MRPS10, Small ribosomal subunit protein uS10m, Bos taurus

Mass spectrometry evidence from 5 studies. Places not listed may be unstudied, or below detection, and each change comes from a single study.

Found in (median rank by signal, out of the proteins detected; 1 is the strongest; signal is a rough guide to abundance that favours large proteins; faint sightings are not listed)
myoblasts; no. 1300 of 4800 (1 study)
soft palate epithelial cells (Bos taurus with Foot-and-mouth disease virus); no. 1300 of 2400 (1 study)
granulosa cells; no. 2300 of 4100 (1 study)
kidney; no. 3000 of 5200 (1 study)

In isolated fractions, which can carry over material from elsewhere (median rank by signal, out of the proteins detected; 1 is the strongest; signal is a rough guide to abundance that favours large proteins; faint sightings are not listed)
heart, mitochondria; no. 790 of 3500 (1 study)